Title: Cryptococcus neoformans Trehalose synthase (CNAG_03113)

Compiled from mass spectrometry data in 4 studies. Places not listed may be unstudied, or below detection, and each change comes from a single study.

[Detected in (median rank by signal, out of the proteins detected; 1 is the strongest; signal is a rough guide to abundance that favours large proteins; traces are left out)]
  cultured cells | rank 710 of 2700 (3 studies, 640 to 750)

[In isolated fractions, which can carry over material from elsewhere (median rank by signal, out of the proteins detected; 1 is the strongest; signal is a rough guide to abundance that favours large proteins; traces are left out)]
  cultured cells, cytoplasm | rank 110 of 820 (1 study)

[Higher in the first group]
  Cryptococcus neoformans KN99 cells | DMEM at 37°C and 5% CO2 vs YPD at 30°C, wild type | 3.4× (n=4)